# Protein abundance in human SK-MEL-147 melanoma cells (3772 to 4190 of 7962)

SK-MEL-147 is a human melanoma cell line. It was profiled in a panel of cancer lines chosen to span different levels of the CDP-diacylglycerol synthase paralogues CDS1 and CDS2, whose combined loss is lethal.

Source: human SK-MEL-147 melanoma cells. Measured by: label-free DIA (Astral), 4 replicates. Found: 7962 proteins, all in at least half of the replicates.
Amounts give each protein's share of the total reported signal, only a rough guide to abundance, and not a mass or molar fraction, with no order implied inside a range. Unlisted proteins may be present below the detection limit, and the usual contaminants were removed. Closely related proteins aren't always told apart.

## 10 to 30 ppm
AAK1 AP2-associated protein kinase 1
ABHD16A Phosphatidylserine lipase ABHD16A
ACADSB Short/branched chain specific acyl-CoA dehydrogenase, mitochondrial
ACAP2 Arf-GAP with coiled-coil, ANK repeat and PH domain-containing protein 2
ACBD5 Acyl-CoA-binding domain-containing protein 5
ACOX1 Peroxisomal acyl-coenzyme A oxidase 1
ACTR8 Actin-related protein 8
ADAM10 Disintegrin and metalloproteinase domain-containing protein 10
ADAMTS1 A disintegrin and metalloproteinase with thrombospondin motifs 1
AFG2B ATPase family gene 2 protein homolog B
AGL Glycogen debranching enzyme
AGO2 Protein argonaute-2
AGRN Agrin
AIDA Axin interactor, dorsalization-associated protein
AKAP1 A-kinase anchor protein 1, mitochondrial
AKAP8L A-kinase anchor protein 8-like
AKAP9 A-kinase anchor protein 9
ALDH4A1 Delta-1-pyrroline-5-carboxylate dehydrogenase, mitochondrial
ALG2 Alpha-1,3/1,6-mannosyltransferase ALG2
ALG3 Dol-P-Man:Man(5)GlcNAc(2)-PP-Dol alpha-1,3-mannosyltransferase
AMIGO2 Amphoterin-induced protein 2
ANKHD1 Ankyrin repeat and KH domain-containing protein 1
ANKRD28 Serine/threonine-protein phosphatase 6 regulatory ankyrin repeat subunit A
ANKZF1 tRNA endonuclease ANKZF1
ANLN Anillin
APIP Methylthioribulose-1-phosphate dehydratase
ARFGEF1 Brefeldin A-inhibited guanine nucleotide-exchange protein 1
ARG2 Arginase-2, mitochondrial
ARHGEF17 Rho guanine nucleotide exchange factor 17
ARIH2 E3 ubiquitin-protein ligase ARIH2
ARL2BP ADP-ribosylation factor-like protein 2-binding protein
ARMC1 Armadillo repeat-containing protein 1
ARPIN Arpin
ASAP1 Arf-GAP with SH3 domain, ANK repeat and PH domain-containing protein 1
ATF7IP Activating transcription factor 7-interacting protein 1
ATG12 Ubiquitin-like protein ATG12
ATP2B1 Plasma membrane calcium-transporting ATPase 1
BAD Bcl2-associated agonist of cell death
BASP1 Brain acid soluble protein 1
BCAM Basal cell adhesion molecule
BRD8 Bromodomain-containing protein 8
BSDC1 BSD domain-containing protein 1
C1orf52 UPF0690 protein C1orf52
CAMK1 Calcium/calmodulin-dependent protein kinase type 1
CAMK4 Calcium/calmodulin-dependent protein kinase type IV
CAPN7 Calpain-7
CASC3 Protein CASC3
CASP8 Caspase-8
CBX8 Chromobox protein homolog 8
CCNB2 G2/mitotic-specific cyclin-B2
CCND1 G1/S-specific cyclin-D1
CD320 CD320 antigen
CD58 Lymphocyte function-associated antigen 3
CD9 CD9 antigen
CDC26 Anaphase-promoting complex subunit CDC26
CDC42BPB Serine/threonine-protein kinase MRCK beta
CDCA2 Cell division cycle-associated protein 2
CDYL Chromodomain Y-like protein
CEP170B Centrosomal protein of 170 kDa protein B
CEP55 Centrosomal protein of 55 kDa
CEP70 Centrosomal protein of 70 kDa
CERT1 Ceramide transfer protein
CHAC2 Glutathione-specific gamma-glutamylcyclotransferase 2
CHD2 Chromodomain-helicase-DNA-binding protein 2
CHKA Choline kinase alpha
CHM Rab proteins geranylgeranyltransferase component A 1
CHTF18 Chromosome transmission fidelity protein 18 homolog
CHUK Inhibitor of nuclear factor kappa-B kinase subunit alpha
CIC Protein capicua homolog
CIZ1 Cip1-interacting zinc finger protein
CLASRP CLK4-associating serine/arginine rich protein
CLCN7 H(+)/Cl(-) exchange transporter 7
CLIP2 CAP-Gly domain-containing linker protein 2
CLK1 Dual specificity protein kinase CLK1
CNN1 Calponin-1
CNOT9 CCR4-NOT transcription complex subunit 9
COG3 Conserved oligomeric Golgi complex subunit 3
COMMD1 COMM domain-containing protein 1
COQ9 Ubiquinone biosynthesis protein COQ9, mitochondrial
COX15 Heme A synthase COX15
CPNE2 Copine-2
CPPED1 Serine/threonine-protein phosphatase CPPED1
CPSF4 Cleavage and polyadenylation specificity factor subunit 4
CRELD2 Protein disulfide isomerase CRELD2
CSNK1G3/CSNK1G1/CSNK1G2 Casein kinase I isoform gamma-3
CTDP1 RNA polymerase II subunit A C-terminal domain phosphatase
CTTNBP2NL CTTNBP2 N-terminal-like protein
CTU1 Cytoplasmic tRNA 2-thiolation protein 1
CUSTOS Protein CUSTOS
CXorf38 Uncharacterized protein CXorf38
CYB5R2 NADH-cytochrome b5 reductase 2
CYBC1 Cytochrome b-245 chaperone 1
CYBRD1 Plasma membrane ascorbate-dependent reductase CYBRD1
CYFIP2 Cytoplasmic FMR1-interacting protein 2
CYP20A1 Cytochrome P450 20A1
DBNL Drebrin-like protein
DCAF7 DDB1- and CUL4-associated factor 7
DDX28 Probable ATP-dependent RNA helicase DDX28
DDX59 Probable ATP-dependent RNA helicase DDX59
DHRS4L1/DHRS4 Putative dehydrogenase/reductase SDR family member 4-like 1
DHX57 Putative ATP-dependent RNA helicase DHX57
DIAPH2 Protein diaphanous homolog 2
DLGAP5 Disks large-associated protein 5
DNAJC17 DnaJ homolog subfamily C member 17
DPAGT1 UDP-N-acetylglucosamine--dolichyl-phosphate N-acetylglucosaminephosphotransferase
DPCD Protein DPCD
DPF2 Zinc finger protein ubi-d4
DPH1 2-(3-amino-3-carboxypropyl)histidine synthase subunit 1
DPH2 2-(3-amino-3-carboxypropyl)histidine synthase subunit 2
DTX3L E3 ubiquitin-protein ligase DTX3L
ECD Protein ecdysoneless homolog
ECSIT Evolutionarily conserved signaling intermediate in Toll pathway, mitochondrial
EEF2K Eukaryotic elongation factor 2 kinase
EEFSEC Selenocysteine-specific elongation factor
EFL1 Elongation factor-like GTPase 1
EHD3 EH domain-containing protein 3
EI24 Etoposide-induced protein 2.4 homolog
ELMO2 Engulfment and cell motility protein 2
ELP6 Elongator complex protein 6
EML3 Echinoderm microtubule-associated protein-like 3
ENG Endoglin
EPDR1 Mammalian ependymin-related protein 1
ERLEC1 Endoplasmic reticulum lectin 1
F11R Junctional adhesion molecule A
FADS3 Fatty acid desaturase 3
FAM133B/FAM133A Protein FAM133B
FAM83D Protein FAM83D
FAM91A1 Protein FAM91A1
FBXO3 F-box only protein 3
FDX2 Ferredoxin-2, mitochondrial
FECH Ferrochelatase, mitochondrial
FERMT1 Fermitin family homolog 1
FKRP Ribitol 5-phosphate transferase FKRP
FN1 Fibronectin
FNBP4 Formin-binding protein 4
FOXK2 Forkhead box protein K2
FYCO1 FYVE and coiled-coil domain-containing protein 1
GABPB1 GA-binding protein subunit beta-1
GAK Cyclin-G-associated kinase
GATB Glutamyl-tRNA(Gln) amidotransferase subunit B, mitochondrial
GCC1 GRIP and coiled-coil domain-containing protein 1
GCC2 GRIP and coiled-coil domain-containing protein 2
GINS2 DNA replication complex GINS protein PSF2
GIT1 ARF GTPase-activating protein GIT1
GLRX Glutaredoxin-1
GM2A Ganglioside GM2 activator
GOLGA2 Golgin subfamily A member 2
GPX1 Glutathione peroxidase 1
GRPEL2 GrpE protein homolog 2, mitochondrial
GTF2H3 General transcription factor IIH subunit 3
GTF3C3 General transcription factor 3C polypeptide 3
GUF1 Translation factor GUF1, mitochondrial
GUK1 Guanylate kinase
HDAC7 Histone deacetylase 7
HLA-DRB1 HLA class II histocompatibility antigen, DRB1 beta chain
HLTF Helicase-like transcription factor
HSDL1 Inactive hydroxysteroid dehydrogenase-like protein 1
HSF1 Heat shock factor protein 1
ID1 DNA-binding protein inhibitor ID-1
IFIT5 Interferon-induced protein with tetratricopeptide repeats 5
INPP5K Inositol polyphosphate 5-phosphatase K
INTS12 Integrator complex subunit 12
INTS13 Integrator complex subunit 13
INTS6 Integrator complex subunit 6
INTS9 Integrator complex subunit 9
IRF2 Interferon regulatory factor 2
ISG20L2 Interferon-stimulated 20 kDa exonuclease-like 2
ITPRIP Inositol 1,4,5-trisphosphate receptor-interacting protein
KCTD10 BTB/POZ domain-containing adapter for CUL3-mediated RhoA degradation protein 3
KEAP1 Kelch-like ECH-associated protein 1
KIF22 Kinesin-like protein KIF22
LAMTOR5 Ragulator complex protein LAMTOR5
LLGL1 Lethal(2) giant larvae protein homolog 1
LNPEP Leucyl-cystinyl aminopeptidase
LRCH3 DISP complex protein LRCH3
LRP1 Prolow-density lipoprotein receptor-related protein 1
LRRC42 Leucine-rich repeat-containing protein 42
LRRC8A Volume-regulated anion channel subunit LRRC8A
LRRC8E Volume-regulated anion channel subunit LRRC8E
LTV1 Protein LTV1 homolog
LYPLAL1 Lysophospholipase-like protein 1
MALT1 Mucosa-associated lymphoid tissue lymphoma translocation protein 1
MAN1B1 Endoplasmic reticulum mannosyl-oligosaccharide 1,2-alpha-mannosidase
MAP3K7 Mitogen-activated protein kinase kinase kinase 7
MAP4K2 Mitogen-activated protein kinase kinase kinase kinase 2
MAPK9 Mitogen-activated protein kinase 9
MAPKAPK3 MAP kinase-activated protein kinase 3
MARK2 Serine/threonine-protein kinase MARK2
MAZ Myc-associated zinc finger protein
MCM3AP Germinal-center associated nuclear protein
MCM8 DNA helicase MCM8
MDC1 Mediator of DNA damage checkpoint protein 1
MECR Enoyl-[acyl-carrier-protein] reductase, mitochondrial
MED1 Mediator of RNA polymerase II transcription subunit 1
MED17 Mediator of RNA polymerase II transcription subunit 17
MED8 Mediator of RNA polymerase II transcription subunit 8
METTL2A/METTL2B tRNA N(3)-cytidine methyltransferase METTL2A
METTL2B tRNA N(3)-cytidine methyltransferase METTL2B
MFN2 Mitofusin-2
MICOS13 MICOS complex subunit MIC13
MINDY3 Ubiquitin carboxyl-terminal hydrolase MINDY-3
MKLN1 Muskelin
MLLT1 Protein ENL
MMGT1 ER membrane protein complex subunit 5
MMUT Methylmalonyl-CoA mutase, mitochondrial
MRFAP1 MORF4 family-associated protein 1
MRPL32 Large ribosomal subunit protein bL32m
MRPL33 Large ribosomal subunit protein bL33m
MRPL35 Large ribosomal subunit protein bL35m
MT-ND4 NADH-ubiquinone oxidoreductase chain 4
MTMR1 Phosphatidylinositol-3-phosphate phosphatase MTMR1
MTMR2 Phosphatidylinositol-3,5-bisphosphate 3-phosphatase MTMR2
MTMR9 Myotubularin-related protein 9
MVB12A Multivesicular body subunit 12A
MXRA7 Matrix-remodeling-associated protein 7
MYO5A Unconventional myosin-Va
MYO9B Unconventional myosin-IXb
NACC1 Nucleus accumbens-associated protein 1
NCBP2AS2 Protein NCBP2AS2
NCBP3 Nuclear cap-binding protein subunit 3
NCK1 SH2/SH3 adapter protein NCK1
NDUFB7 NADH dehydrogenase [ubiquinone] 1 beta subcomplex subunit 7
NEDD4L E3 ubiquitin-protein ligase NEDD4-like
NEK5 Serine/threonine-protein kinase Nek5
NELFE Negative elongation factor E
NEPRO Nucleolus and neural progenitor protein
NFKBIB NF-kappa-B inhibitor beta
NID1 Nidogen-1
NISCH Nischarin
NOL12 Nucleolar protein 12
NOM1 Nucleolar MIF4G domain-containing protein 1
NPTN Neuroplastin
NR2C1 Nuclear receptor subfamily 2 group C member 1
NTPCR Cancer-related nucleoside-triphosphatase
NUDT12 NAD-capped RNA hydrolase NUDT12
NUMBL Numb-like protein
ORMDL2 ORM1-like protein 2
PALS2 Protein PALS2
PAPSS2 Bifunctional 3'-phosphoadenosine 5'-phosphosulfate synthase 2
PARP14 Protein mono-ADP-ribosyltransferase PARP14
PBXIP1 Pre-B-cell leukemia transcription factor-interacting protein 1
PCCB Propionyl-CoA carboxylase beta chain, mitochondrial
PCDHB2 Protocadherin beta-2
PCM1 Pericentriolar material 1 protein
PHF14 PHD finger protein 14
PHKB Phosphorylase b kinase regulatory subunit beta
PHLDA1 Pleckstrin homology-like domain family A member 1
PHLDB2 Pleckstrin homology-like domain family B member 2
PIEZO1 Piezo-type mechanosensitive ion channel component 1
PINX1 PIN2/TERF1-interacting telomerase inhibitor 1
PIR Pirin
PKLR Pyruvate kinase PKLR
PKN1 Serine/threonine-protein kinase N1
PLD3 5'-3' exonuclease PLD3
PLEKHF1 Pleckstrin homology domain-containing family F member 1
PLEKHF2 Pleckstrin homology domain-containing family F member 2
PLXNB2 Plexin-B2
POLE DNA polymerase epsilon catalytic subunit A
POLR3B DNA-directed RNA polymerase III subunit RPC2
POLR3E DNA-directed RNA polymerase III subunit RPC5
POLR3F DNA-directed RNA polymerase III subunit RPC6
POLR3G DNA-directed RNA polymerase III subunit RPC7
POP4 Ribonuclease P protein subunit p29
PPFIA1 Liprin-alpha-1
PPM1B Protein phosphatase 1B
PPP1R21 Protein phosphatase 1 regulatory subunit 21
PRKACA cAMP-dependent protein kinase catalytic subunit alpha
PRKAR2B cAMP-dependent protein kinase type II-beta regulatory subunit
PRORP Mitochondrial ribonuclease P catalytic subunit
PRPF18 Pre-mRNA-splicing factor 18
PRPSAP2 Phosphoribosyl pyrophosphate synthase-associated protein 2
PRXL2B Prostamide/prostaglandin F synthase
PTDSS1 Phosphatidylserine synthase 1
PTPN2 Tyrosine-protein phosphatase non-receptor type 2
PTPRF Receptor-type tyrosine-protein phosphatase F
PTRH1 Peptidyl-tRNA hydrolase
PTRHD1 Putative peptidyl-tRNA hydrolase PTRHD1
Q6ZSR9 Uncharacterized protein FLJ45252
RAB29 Ras-related protein Rab-7L1
RABEP2 Rab GTPase-binding effector protein 2
RAD50 DNA repair protein RAD50
RANBP10 Ran-binding protein 10
RASA3 Ras GTPase-activating protein 3
RBM38/RBM24 RNA-binding protein 38
RBM45 RNA-binding protein 45
RBM48 RNA-binding protein 48
RBMX2 RNA-binding motif protein, X-linked 2
RCC1L RCC1-like G exchanging factor-like protein
REEP3 Receptor expression-enhancing protein 3
RICTOR Rapamycin-insensitive companion of mTOR
RMC1 Regulator of MON1-CCZ1 complex
RMND5A E3 ubiquitin-protein transferase RMND5A
RNASEH2C Ribonuclease H2 subunit C
RNF113A E3 ubiquitin-protein ligase RNF113A
RNF123 E3 ubiquitin-protein ligase RNF123
RNF126 E3 ubiquitin-protein ligase RNF126
RNF14 E3 ubiquitin-protein ligase RNF14
RP9 Retinitis pigmentosa 9 protein
RPAP1 RNA polymerase II-associated protein 1
RPAP3 RNA polymerase II-associated protein 3
RXRB Retinoic acid receptor RXR-beta
SAMD1 Sterile alpha motif domain-containing protein 1
SAMD4B Protein Smaug homolog 2
SCPEP1 Retinoid-inducible serine carboxypeptidase
SDE2 Splicing regulator SDE2
SDHAF3 Succinate dehydrogenase assembly factor 3, mitochondrial
SELENOH Selenoprotein H
SELENOT Thioredoxin reductase-like selenoprotein T
SERPINB7 Serpin B7
SETX Probable helicase senataxin
SFT2D2 Vesicle transport protein SFT2B
SGF29 SAGA-associated factor 29
SIRT1 NAD-dependent protein deacetylase sirtuin-1
SIRT6 NAD-dependent protein deacylase sirtuin-6
SLC25A20 Mitochondrial carnitine/acylcarnitine carrier protein
SLC27A4 Long-chain fatty acid transport protein 4
SLC2A14/SLC2A3 Solute carrier family 2, facilitated glucose transporter member 14
SLC31A1 High affinity copper uptake protein 1
SLC38A1 Sodium-coupled neutral amino acid symporter 1
SLC38A2 Sodium-coupled neutral amino acid symporter 2
SLC39A1 Zinc transporter ZIP1
SLC6A15 Sodium-dependent neutral amino acid transporter B(0)AT2
SLC7A6 Y+L amino acid transporter 2
SMAP1 Stromal membrane-associated protein 1
SMARCD2 SWI/SNF-related matrix-associated actin-dependent regulator of chromatin subfamily D member 2
SMIM13 Small integral membrane protein 13
SMTN Smoothelin
SNX17 Sorting nexin-17
SNX24 Sorting nexin-24
SNX8 Sorting nexin-8
SNX9 Sorting nexin-9
SORBS2 Sorbin and SH3 domain-containing protein 2
SOWAHC Ankyrin repeat domain-containing protein SOWAHC
SP1 Transcription factor Sp1
SPECC1L Cytospin-A
SSR3 Translocon-associated protein subunit gamma
STARD3NL STARD3 N-terminal-like protein
STAT6 Signal transducer and activator of transcription 6
STX7 Syntaxin-7
STX8 Syntaxin-8
STXBP1 Syntaxin-binding protein 1
SUGP2 SURP and G-patch domain-containing protein 2
SURF2 Surfeit locus protein 2
SUZ12 Polycomb protein SUZ12
SVIP Small VCP/p97-interacting protein
TACC3 Transforming acidic coiled-coil-containing protein 3
TARS2 Threonine--tRNA ligase, mitochondrial
TBPL1 TATA box-binding protein-like 1
TBX3 T-box transcription factor TBX3
TCF12 Transcription factor 12
TCF3 Transcription factor E2-alpha
TCP11L1 T-complex protein 11-like protein 1
TDP1 Tyrosyl-DNA phosphodiesterase 1
TDP2 Tyrosyl-DNA phosphodiesterase 2
TFIP11 Tuftelin-interacting protein 11
TGFB1I1 Transforming growth factor beta-1-induced transcript 1 protein
TGOLN2 Trans-Golgi network integral membrane protein 2
THAP11 THAP domain-containing protein 11
TIMM17B Mitochondrial import inner membrane translocase subunit Tim17-B
TIMM8B Mitochondrial import inner membrane translocase subunit Tim8 B
TIMMDC1 Complex I assembly factor TIMMDC1, mitochondrial
TMED8 Protein TMED8
TMEM11 Transmembrane protein 11, mitochondrial
TMEM201 Transmembrane protein 201
TMEM9 Proton-transporting V-type ATPase complex assembly regulator TMEM9
TNS3 Tensin-3
TONSL Tonsoku-like protein
TOP3B DNA topoisomerase 3-beta-1
TPMT Thiopurine S-methyltransferase
TRABD TraB domain-containing protein
TRAF7 E3 ubiquitin-protein ligase TRAF7
TRIM3 Tripartite motif-containing protein 3
TRIM33 E3 ubiquitin-protein ligase TRIM33
TRIM56 E3 ubiquitin-protein ligase TRIM56
TRIOBP TRIO and F-actin-binding protein
TRIP11 Thyroid receptor-interacting protein 11
TRMT5 tRNA (guanine(37)-N(1))-methyltransferase
TSC22D1 TSC22 domain family protein 1
TSPAN14 Tetraspanin-14
TTC38 Tetratricopeptide repeat protein 38
TTL Tubulin--tyrosine ligase
TUFT1 Tuftelin
TUT1 Speckle targeted PIP5K1A-regulated poly(A) polymerase
TXNL4B Thioredoxin-like protein 4B
UBAC1 Ubiquitin-associated domain-containing protein 1
UBE3C Ubiquitin-protein ligase E3C
UBE4B Ubiquitin conjugation factor E4 B
UCKL1 Uridine-cytidine kinase-like 1
UIMC1 BRCA1-A complex subunit RAP80
UNC93B1 Protein unc-93 homolog B1
UQCC1 Ubiquinol-cytochrome c reductase complex assembly factor 1
UQCC2 Ubiquinol-cytochrome c reductase complex assembly factor 2
USE1 Vesicle transport protein USE1
USP16 Ubiquitin carboxyl-terminal hydrolase 16
USP3 Ubiquitin carboxyl-terminal hydrolase 3
USP36 Ubiquitin carboxyl-terminal hydrolase 36
UTP25 U3 small nucleolar RNA-associated protein 25 homolog
VPS11 Vacuolar protein sorting-associated protein 11 homolog
VPS13C Intermembrane lipid transfer protein VPS13C
VPS18 Vacuolar protein sorting-associated protein 18 homolog
VPS35L VPS35 endosomal protein-sorting factor-like
WASL Actin nucleation-promoting factor WASL
WDR20 WD repeat-containing protein 20
WDR37 WD repeat-containing protein 37
WRNIP1 ATPase WRNIP1
YIF1A Protein YIF1A
YIPF3 Protein YIPF3
ZC2HC1A Zinc finger C2HC domain-containing protein 1A
ZC3H13 Zinc finger CCCH domain-containing protein 13
ZCCHC3 Zinc finger CCHC domain-containing protein 3
ZCRB1 Zinc finger CCHC-type and RNA-binding motif-containing protein 1
ZFAND1 AN1-type zinc finger protein 1
ZFAND6 AN1-type zinc finger protein 6
ZFP36L1 mRNA decay activator protein ZFP36L1
ZMYND11 Zinc finger MYND domain-containing protein 11
ZNF148 Zinc finger protein 148
ZNF512 Zinc finger protein 512
ZNF579 Zinc finger protein 579
ZNHIT3 Zinc finger HIT domain-containing protein 3